## Gallus gallus Dipeptidyl peptidase 4 (DPP4)

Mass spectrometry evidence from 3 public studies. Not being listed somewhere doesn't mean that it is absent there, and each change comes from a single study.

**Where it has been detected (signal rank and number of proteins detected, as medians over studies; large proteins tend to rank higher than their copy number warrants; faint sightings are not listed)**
• liver; rank 3000 of 5300 (1 study)
• bursa of Fabricius (Gallus gallus with Reticuloendotheliosis virus); rank 3700 of 5600 (1 study)

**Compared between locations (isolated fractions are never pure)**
• migrasomes (collagen) vs cell body — Gallus gallus embryo cells — 1.6× higher (n=3)